# Eukaryotic translation initiation factor 3 subunit J (EIF3J) in Ovis aries

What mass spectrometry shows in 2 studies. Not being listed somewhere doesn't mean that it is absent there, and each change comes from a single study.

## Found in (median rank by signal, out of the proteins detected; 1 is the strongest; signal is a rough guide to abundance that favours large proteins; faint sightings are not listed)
* liver; rank 1300 of 4800 (1 study)

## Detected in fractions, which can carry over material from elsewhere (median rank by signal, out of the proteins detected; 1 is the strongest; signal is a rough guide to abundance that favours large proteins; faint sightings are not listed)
* amniotic epithelial cells, culture medium; rank 320 of 2400 (1 study)
* amniotic epithelial cells, microvesicle-depleted culture medium; rank 480 of 2100 (1 study)